== Homo sapiens MAVS Mitochondrial antiviral-signaling protein [Q7Z434] (entries 1 to 297 of 891) ==

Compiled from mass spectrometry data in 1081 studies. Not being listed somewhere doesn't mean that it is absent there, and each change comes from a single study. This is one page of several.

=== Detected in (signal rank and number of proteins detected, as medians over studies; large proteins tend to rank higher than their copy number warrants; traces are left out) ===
SNU-423 cells  rank 500 of 6600 (1 study)
mammary xenograft tumor (Homo sapiens with Mus musculus)  rank 560 of 8100 (1 study)
Hep3B2.1-7 cells  rank 520 of 6600 (1 study)
liver spheroids  rank 580 of 5900 (1 study)
iPSC-derived midbrain progenitor cells  rank 710 of 6700 (1 study)
glioma stem cells  rank 740 of 7000 (3 studies, 510 to 2200)
LX-2 cells  rank 800 of 7300 (2 studies, 610 to 990)
K029A cells  rank 830 of 6600 (1 study)
HGEK-16 gingival keratinocytes (Homo sapiens with Aggregatibacter aphrophilus)  rank 600 of 3300 (1 study)
trophectoderm-like cells  rank 970 of 8600 (1 study)
HGEK-16 gingival keratinocytes  rank 590 of 3100 (1 study)
A549-ACE2 cells (Homo sapiens with Severe acute respiratory syndrome-related coronavirus)  rank 820 of 5700 (1 study)
SNU-387 cells  rank 880 of 6300 (2 studies, 570 to 1200)
RCC4 cells  rank 900 of 6300 (1 study)
platelets  rank 580 of 2600 (6 studies, 270 to 1400)
cultured breast cell line  rank 960 of 6900 (1 study)
glioblastoma stem cells  rank 640 of 2900 (2 studies, 490 to 790)
EA.hy926 cells  rank 1100 of 7900 (2 studies, 800 to 1300)
451Lu cells  rank 760 of 4000 (1 study)
hTERT-BJ-5ta fibroblasts  rank 580 of 2300 (1 study)
ABC-1 cells  rank 700 of 3300 (1 study)
MNT-1 cells  rank 940 of 5800 (2 studies, 900 to 980)
OMM2.3 cells  rank 710 of 3300 (1 study)
CuFi-5 cells  rank 750 of 3700 (1 study)
Flp-In T-REx 293 cells  rank 1200 of 8300 (1 study)
induced hepatocytes  rank 980 of 5900 (1 study)
HGEK-16 gingival keratinocytes (Homo sapiens with Aggregatibacter aphrophilus with Aggregatibacter actinomycetemcomitans)  rank 740 of 3300 (1 study)
pericytes (Homo sapiens with Severe acute respiratory syndrome coronavirus 2)  rank 1100 of 6500 (1 study)
pancreatic cancer cell lines  rank 790 of 3500 (1 study)
OVSAHO cells  rank 940 of 5000 (1 study)
PC-3 cells  rank 1100 of 6400 (9 studies, middle half 910 to 1800)
SK-MEL-28 cells  rank 1100 of 7000 (2 studies, 990 to 1300)
KYSE-270 cells  rank 1200 of 8300 (1 study)
SK-BR-3 cells  rank 1000 of 5600 (3 studies, 850 to 1500)
JHOC-5 cells  rank 1200 of 6900 (2 studies, 920 to 1400)
1411H cells  rank 640 of 2100 (1 study)
SKOV3-IP1 cells  rank 1100 of 6300 (1 study)
GAMG cells  rank 1200 of 7000 (2 studies, 1000 to 1300)
Huh7 cells  rank 1200 of 7000 (12 studies, middle half 840 to 1500)
jejunal enterocytes  rank 1100 of 6200 (1 study)
pericytes (Homo sapiens with Human immunodeficiency virus 1 with Severe acute respiratory syndrome coronavirus 2)  rank 1200 of 6500 (1 study)
SCC13 cells  rank 970 of 4400 (1 study)
TT cells  rank 1300 of 8100 (1 study)
BT-474 cells  rank 1200 of 6100 (3 studies, 810 to 1900)
HMC3 cells  rank 1400 of 8100 (2 studies, 1300 to 1400)
N/TERT-1 keratinocytes  rank 1300 of 6900 (1 study)
aortic smooth muscle cells  rank 1100 of 5300 (1 study)
MCF7 and T47D cells  rank 1300 of 7400 (1 study)
HCA2 fibroblasts  rank 690 of 2000 (1 study)
endothelial colony forming cells  rank 1400 of 8300 (1 study)
blood platelets  rank 800 of 2600 (4 studies, 430 to 960)
neural stem cells  rank 1500 of 8400 (2 studies, 1200 to 1700)
MKN45 cells  rank 800 of 2400 (1 study)
PSN1 cells  rank 1500 of 8900 (1 study)
synovial fibroblasts  rank 1000 of 4100 (2 studies, 620 to 1400)
EBC-1 cells  rank 1100 of 5000 (2 studies, 690 to 1600)
HEK293A cells  rank 1100 of 4400 (1 study)
CD4+ T cells  rank 1400 of 7700 (3 studies, 1400 to 1700)
cardiac endothelial cells  rank 1500 of 8400 (1 study)
CaOV3 cells  rank 1200 of 5000 (1 study)
LS180 cells  rank 1700 of 11000 (1 study)
SK-MEL-239 cells  rank 1100 of 4700 (1 study)
gastric cancer cell lines  rank 1400 of 7500 (1 study)
NCI-H1975 cells  rank 1200 of 5500 (2 studies, 1000 to 1500)
bronchial epithelial cells (Homo sapiens with Severe acute respiratory syndrome coronavirus 2)  rank 1200 of 5400 (1 study)
pancreatic cancer cells  rank 1300 of 6300 (3 studies, 860 to 3100)
C-28/I2 cells  rank 1000 of 3800 (1 study)
colon goblet cells  rank 1400 of 6800 (1 study)
Huh7 cells (Homo sapiens with SARS coronavirus)  rank 1400 of 6500 (1 study)
ES-2 cells  rank 1200 of 4800 (1 study)
Huh7 cells (Homo sapiens with Dengue virus)  rank 720 of 1800 (1 study)
liver endothelial cells  rank 1600 of 8400 (1 study)
bronchial epithelial cells (Homo sapiens with Severe acute respiratory syndrome-related coronavirus)  rank 1300 of 5400 (1 study)
blood outgrowth endothelial cells  rank 1600 of 8300 (1 study)
SK-OV-3 cells  rank 1100 of 3900 (5 studies, 440 to 1200)
NUGC-4 cells  rank 830 of 2300 (1 study)
lung endothelial cells  rank 1600 of 8500 (1 study)
H1299 cells  rank 1500 of 7300 (3 studies, 630 to 3500)
kidney endothelial cells  rank 1600 of 8500 (1 study)
DKFZ-BT66 cells  rank 1300 of 5700 (1 study)
HBLAK cells  rank 880 of 2400 (1 study)
T24 cells  rank 1400 of 5700 (3 studies, 1300 to 2000)
heart left ventricle  rank 1200 of 4300 (4 studies, 1000 to 1600)
ovarian tumor  rank 1600 of 7300 (3 studies, 1400 to 2000)
valve interstitial cells  rank 1600 of 7600 (1 study)
HGEK-16 gingival keratinocytes (Homo sapiens with Aggregatibacter actinomycetemcomitans)  rank 1100 of 3300 (1 study)
Huh7 cells (Homo sapiens with Severe acute respiratory syndrome coronavirus 2)  rank 1400 of 5900 (2 studies, 1300 to 1500)
soleus muscle  rank 1300 of 4700 (2 studies, 940 to 1600)
IGROV1 cells  rank 1300 of 5200 (1 study)
KURAMOCHI cells  rank 1300 of 5100 (1 study)
differentiated neurons  rank 1000 of 3200 (1 study)
T-REx-293 cells  rank 1600 of 7100 (2 studies, 1300 to 1800)
microglia  rank 1600 of 7200 (1 study)
MDA-MB-231-LM2 cells  rank 1400 of 5600 (1 study)
HBEC3-KT cells  rank 1300 of 4600 (1 study)
VL-17A cells  rank 1500 of 6100 (1 study)
hCMEC/D3 cells  rank 1400 of 5500 (2 studies)
osteoblasts  rank 1600 of 7100 (1 study)
bladder cancer cell lines  rank 1300 of 4900 (1 study)
AC16 cells  rank 1500 of 6500 (2 studies, 1200 to 1900)
VCaP cells  rank 1500 of 6300 (2 studies, 1300 to 1700)
jejunal enteroids  rank 1600 of 6700 (1 study)
pericytes  rank 1500 of 6500 (1 study)
Caco-2 cells  rank 1500 of 6000 (4 studies, 880 to 3500)
Huh7 cells (Homo sapiens with Poliovirus)  rank 820 of 1800 (1 study)
iPSC-derived cardiomyocytes  rank 1500 of 6100 (6 studies, 570 to 2300)
A549 cells (Homo sapiens with Simian adenovirus Y25 with Severe acute respiratory syndrome coronavirus 2)  rank 1500 of 6400 (1 study)
A549 cells  rank 1500 of 6300 (28 studies, middle half 1200 to 2200)
jejunal mucosa  rank 1600 of 6400 (1 study)
HFE145 cells  rank 950 of 2400 (1 study)
MFM223 and MDA-MB-231 cells  rank 1600 of 6900 (1 study)
trophectoderm stem cells  rank 1100 of 3000 (1 study)
proximal tubular epithelial cells  rank 1600 of 6400 (1 study)
A549 cells (Homo sapiens with Influenza B virus)  rank 1500 of 5300 (1 study)
SCC-25 cells  rank 1100 of 3300 (1 study)
DKFZ-BT40 cells  rank 1500 of 5600 (1 study)
AGS cells  rank 1500 of 5300 (3 studies, 940 to 1800)
IMR-90 cells  rank 1700 of 7500 (1 study)
intestinal epithelial cell monolayers  rank 1500 of 5500 (1 study)
adipocytes  rank 1200 of 3700 (2 studies, 1100 to 1400)
pleura  rank 1500 of 5500 (1 study)
LNCaP cells  rank 1400 of 5000 (8 studies, middle half 1200 to 1800)
MCF7-TR cells  rank 1100 of 3100 (1 study)
iPSC-derived endothelial cells  rank 1700 of 6700 (1 study)
lung microvascular endothelial cells  rank 1400 of 4600 (1 study)
NB1 cells  rank 1900 of 8300 (2 studies, 1600 to 2200)
HFF-1 cells  rank 1800 of 7200 (2 studies, 1400 to 2100)
HSC-6 cells  rank 1200 of 3200 (1 study)
SUIT-2.028 cells  rank 870 of 1700 (1 study)
A549 cells (Homo sapiens with Influenza A virus)  rank 1800 of 7100 (4 studies, 1400 to 2800)
Capan-2 cells  rank 1500 of 4900 (1 study)
dermal microvascular endothelial cells  rank 1700 of 6700 (2 studies, 1600 to 1800)
1321N1 cells  rank 2200 of 11000 (1 study)
organotypic epidermis  rank 1700 of 6700 (1 study)
H1975 cells  rank 1200 of 3000 (1 study)
PNT1A cells  rank 1500 of 5300 (1 study)
LGG275 astrocytoma cells  rank 1500 of 5300 (1 study)
bronchial epithelial cells  rank 1400 of 4600 (2 studies, 1200 to 1700)
HepG2 cells  rank 1700 of 6000 (20 studies, middle half 1000 to 2100)
brown adipocytes  rank 1200 of 3100 (1 study)
HFF-1 cells (Homo sapiens with Human betaherpesvirus 5)  rank 1500 of 5100 (1 study)
Calu-3 cells  rank 1900 of 7400 (2 studies, 1700 to 2000)
liver sinusoidal endothelial cells  rank 1800 of 6800 (1 study)
hepatocyte-like cells  rank 1200 of 3300 (1 study)
SCaBER cells  rank 1600 of 5400 (1 study)
A2780 cells  rank 1900 of 7300 (3 studies, 1700 to 3000)
ReN-derived astrocytes  rank 1100 of 2300 (1 study)
pancreas  rank 1700 of 6200 (3 studies, 1200 to 2500)
peripheral blood mononuclear cells  rank 1700 of 5900 (5 studies, 1000 to 2500)
acute myeloid leukemia cells  rank 1400 of 4300 (1 study)
SU.86.86 cells  rank 1900 of 7900 (1 study)
osteosarcoma cells  rank 1800 of 7100 (1 study)
MCF10A cells  rank 1500 of 4500 (10 studies, middle half 1300 to 2000)
enteroids  rank 1800 of 6300 (1 study)
brain endothelial cells  rank 2000 of 8500 (1 study)
lentoid bodies  rank 2100 of 8700 (1 study)
MCF-7 cells  rank 1500 of 4600 (30 studies, middle half 1200 to 1900)
SF188 cells  rank 1200 of 2800 (1 study)
SUM159PT cells  rank 1700 of 5600 (6 studies, 670 to 3800)
hepatic stellate cells  rank 1800 of 6400 (1 study)
A549-hACE2 cells  rank 1800 of 6700 (1 study)
Huh-7 Lunet cells  rank 1200 of 2700 (1 study)
U251 cells  rank 1700 of 5400 (3 studies, 1500 to 3000)
COR-L24 cells  rank 2100 of 8500 (1 study)
embryonic stem cells  rank 1900 of 7200 (5 studies, 1600 to 3700)
skeletal muscle fibers  rank 1100 of 2200 (1 study)
hESC-derived organoids  rank 1900 of 7200 (1 study)
AML blasts  rank 1600 of 5000 (1 study)
SK-MEL-2 cells  rank 1800 of 6600 (1 study)
ME-1 cells  rank 1700 of 5800 (1 study)
Huh7 cells (Homo sapiens with Zika virus)  rank 980 of 1800 (1 study)
adrenal gland  rank 1900 of 6900 (2 studies, 1100 to 2700)
urothelial tumor cells  rank 1400 of 3700 (1 study)
A549-hACE2 cells (Homo sapiens with Severe acute respiratory syndrome coronavirus 2)  rank 1900 of 6700 (1 study)
colorectal adenoma  rank 1700 of 5200 (2 studies, 1200 to 2100)
triple-negative breast cancer cells  rank 1100 of 2300 (1 study)
SK-N-BE(2) cells  rank 1900 of 6600 (2 studies, 1800 to 2000)
BT40 cells  rank 1600 of 4600 (1 study)
HPAF-II cells  rank 1500 of 3800 (2 studies, 1300 to 1600)
monocytes  rank 1300 of 3000 (3 studies, 1200 to 1300)
left ventricle  rank 1700 of 5000 (5 studies, 1400 to 2200)
leukemic stem/progenitor cells  rank 2100 of 7800 (1 study)
HCCLM3 cells  rank 1800 of 5800 (1 study)
A549 cells (Homo sapiens with Human adenovirus C serotype 5)  rank 1800 of 5600 (1 study)
T47D cells  rank 1600 of 4700 (6 studies, 1400 to 2500)
intrahepatic cholangiocarcinoma cell lines  rank 1200 of 2700 (1 study)
fibroblasts (Homo sapiens with Human betaherpesvirus 5)  rank 2000 of 6900 (1 study)
prostate cancer organoids  rank 2000 of 7100 (1 study)
primary hepatocytes  rank 1800 of 5400 (2 studies, 1700 to 1800)
mesangial cells  rank 2000 of 6800 (1 study)
brain microvascular endothelial cells  rank 1700 of 4900 (5 studies, 1400 to 1800)
bone marrow mesenchymal stem cells  rank 2000 of 7100 (1 study)
dermal lymphatic endothelial cells  rank 1700 of 4600 (1 study)
HaCaT cells  rank 1500 of 3900 (7 studies, 520 to 2700)
NCI-H929 cells  rank 2200 of 8500 (1 study)
spleen  rank 1400 of 3200 (1 study)
colon organoids  rank 1800 of 5400 (2 studies, 1300 to 2300)
Ewing sarcoma cells  rank 2100 of 7300 (1 study)
glioblastoma tumor  rank 1400 of 3100 (1 study)
colorectal cancer organoids  rank 1900 of 6200 (3 studies, 1300 to 2200)
tumor  rank 1900 of 6200 (1 study)
blood  rank 1400 of 3400 (1 study)
bone marrow reticulocytes  rank 1000 of 1700 (1 study)
intestine  rank 1100 of 2200 (1 study)
MIA PaCa-2 cells  rank 1800 of 5600 (10 studies, middle half 1400 to 2100)
RERF-LC-KJ cells  rank 1400 of 3300 (1 study)
cortical organoids  rank 1800 of 5400 (2 studies, 1800 to 1900)
MDA-MB-231 cells  rank 1700 of 4700 (31 studies, middle half 1400 to 2000)
bone marrow mesenchymal stromal cells  rank 1700 of 4800 (2 studies, 1500 to 1900)
brain  rank 1900 of 5700 (2 studies, 1400 to 2300)
Tig120 fibroblasts  rank 1500 of 3500 (1 study)
interventricular septum  rank 1800 of 5400 (1 study)
dental pulp stem cells  rank 1600 of 4400 (1 study)
HUVEC  rank 2000 of 6300 (6 studies, 610 to 2700)
N/TERT keratinocytes  rank 1700 of 4700 (1 study)
KBM-7 cells  rank 2200 of 7500 (1 study)
iPSC-derived astrocytes  rank 2100 of 6800 (4 studies, 1000 to 2900)
iPSC-derived macrophages  rank 1700 of 4500 (4 studies, 1300 to 2300)
AMO-1 cells  rank 1800 of 5300 (1 study)
skeletal muscle myotubes  rank 1500 of 3400 (2 studies, 1200 to 1700)
NIH:OVCAR-3 cells  rank 1800 of 4900 (1 study)
granulosa cells  rank 1600 of 4000 (4 studies, 920 to 1900)
RC-K8 cells  rank 2200 of 7800 (1 study)
glioblastoma cells  rank 2100 of 6800 (4 studies, 1100 to 2900)
fibroblasts  rank 1900 of 5700 (6 studies, 1400 to 3000)
kidney  rank 1600 of 4200 (4 studies, 1300 to 4500)
Calu-3 cells (Homo sapiens with Severe acute respiratory syndrome coronavirus 2)  rank 2200 of 7400 (4 studies, 2000 to 2500)
Panc 10.05 cells  rank 1900 of 5500 (1 study)
urinary bladder  rank 1700 of 4600 (1 study)
AsPC-1 cells  rank 1600 of 4000 (3 studies, 1500 to 2100)
A375 cells  rank 2000 of 6000 (13 studies, middle half 1200 to 2600)
SaOS-2 cells  rank 1900 of 5400 (2 studies, 1800 to 2000)
skeletal muscle  rank 1400 of 3100 (8 studies, middle half 1300 to 2200)
GP2d cells  rank 2100 of 6700 (1 study)
nasal mucosa  rank 1600 of 4000 (1 study)
astrocytes  rank 1800 of 4800 (2 studies, 1200 to 2400)
UMRC-2 cells  rank 1300 of 2400 (1 study)
HMy2.C1R cells  rank 2300 of 7700 (1 study)
OCI-Ly1 cells  rank 2300 of 7900 (1 study)
dermal fibroblasts  rank 1900 of 5700 (7 studies, 1100 to 2800)
colon submucosa/wall  rank 1400 of 3000 (1 study)
bone marrow stromal stem cells  rank 1600 of 3700 (1 study)
NCI-H292 cells  rank 2000 of 6000 (1 study)
coronary artery endothelial cells  rank 1500 of 3400 (2 studies, 1200 to 1800)
hepatic progenitor cells  rank 1500 of 3400 (1 study)
KGN cells  rank 1700 of 4100 (3 studies, 1300 to 1700)
breast tumor  rank 1700 of 4100 (7 studies, 930 to 2700)
imBMEP-A cells  rank 1500 of 3500 (1 study)
WM239A cells  rank 2200 of 7200 (1 study)
HEK293 cells  rank 2000 of 6000 (43 studies, middle half 1600 to 2800)
A549 cells (Homo sapiens with Severe acute respiratory syndrome coronavirus 2)  rank 1700 of 4100 (4 studies, 960 to 2600)
U-87 MG cells  rank 2300 of 7900 (2 studies, 2200 to 2400)
WPMY-1 cells  rank 1400 of 3100 (1 study)
QH cells  rank 1600 of 3500 (1 study)
skin fibroblasts  rank 1700 of 4100 (9 studies, middle half 1100 to 2400)
RMG-1 cells  rank 1300 of 2500 (1 study)
HAP1 cells  rank 2200 of 7100 (10 studies, middle half 1200 to 3200)
bile duct  rank 1800 of 4600 (1 study)
peripheral blood leukocytes  rank 1700 of 4100 (1 study)
peripheral blood AML blasts  rank 2000 of 5500 (1 study)
pancreatic β-like cell spheroids  rank 1300 of 2400 (1 study)
CD34+ bone marrow cells  rank 1700 of 4100 (1 study)
Huh7 cells (Homo sapiens with MERS coronavirus)  rank 2200 of 6900 (1 study)
cardiac fibroblasts  rank 1700 of 3900 (1 study)
keratinocytes  rank 1700 of 4200 (5 studies, 730 to 3400)
Expi293F cells  rank 1500 of 3400 (1 study)
Patu-T cells  rank 1400 of 2800 (1 study)
mobilized peripheral blood CD34+ cells  rank 2400 of 8300 (1 study)
293T cells (Homo sapiens with Severe acute respiratory syndrome coronavirus 2)  rank 2300 of 7600 (1 study)
LP-1 cells  rank 2400 of 8100 (1 study)
SW480 and SW620 cells  rank 1600 of 3700 (1 study)
lung tumor  rank 1800 of 4700 (5 studies, 970 to 2900)
Merkel cell carcinoma xenograft tumor (Homo sapiens with Mus musculus)  rank 2800 of 11000 (1 study)
epidermis of skin equivalent  rank 1600 of 3700 (1 study)
peripheral blood leukemia cells  rank 2000 of 5600 (3 studies, 1400 to 2100)
liver metastasis  rank 2300 of 7000 (1 study)
DAOY cells  rank 2100 of 5900 (2 studies, 1900 to 2300)
heart  rank 1600 of 3600 (2 studies, 1600 to 1700)
colon  rank 1800 of 4400 (6 studies, 1200 to 2700)
MDA-MB-468 cells  rank 2100 of 6200 (4 studies, 1500 to 2700)
amnion  rank 1300 of 2100 (1 study)
MRC-5 cells  rank 2100 of 5900 (1 study)
cholangiocytes  rank 2400 of 7500 (1 study)
LN-229 cells  rank 1500 of 2900 (1 study)
NCH82 cells  rank 1400 of 2600 (1 study)
gingival fibroblasts (Homo sapiens with Human alphaherpesvirus 1)  rank 2000 of 5200 (1 study)
colon cancer cells  rank 2200 of 6100 (1 study)
C3A cells  rank 1600 of 3400 (1 study)
colon mucosa  rank 1700 of 3700 (4 studies, 1200 to 2000)
mesenchymal stem cells  rank 1900 of 4800 (4 studies, 1600 to 2500)
PANC-1 cells  rank 2300 of 7200 (4 studies, 1500 to 3400)
aortic endothelial cells  rank 2200 of 6100 (2 studies, 1900 to 2400)
podocytes  rank 1400 of 2700 (2 studies, 1300 to 1600)
RD cells  rank 2400 of 7700 (2 studies, 2400 to 2500)
LPS141 cells  rank 2300 of 6600 (1 study)
HepAD38 cells  rank 1800 of 4400 (1 study)
trophoblast stem cells  rank 2000 of 5200 (2 studies, 1300 to 2800)